# acox1 – Acyl-coenzyme A oxidase, Danio rerio

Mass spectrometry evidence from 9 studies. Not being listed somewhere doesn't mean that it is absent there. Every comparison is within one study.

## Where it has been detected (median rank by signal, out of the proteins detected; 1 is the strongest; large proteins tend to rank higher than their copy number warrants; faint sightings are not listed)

gut; #140 of 480 (1 study)
liver; #540 of 3000 (2 studies, 300 to 780)
gastrointestinal tract; #750 of 1700 (1 study)
ventricle; #1500 of 5000 (1 study)
embryo; #1400 of 3800 (1 study)
PAC2 cells; #1900 of 6400 (1 study)
atrium; #1900 of 5300 (1 study)
larva; #2500 of 6000 (1 study)
larval trunk; #3000 of 5700 (1 study)

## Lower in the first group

day 14 (stationary phase) vs day 8 (exponential phase) [zebrafish PAC2 embryonic cell line cultured cells]: 1.9-fold (n=4)
day 18 (early stationary phase) vs day 7 (mid-exponential phase) [zebrafish PAC2 embryonic cell line cultured cells]: 1.9-fold (n=3)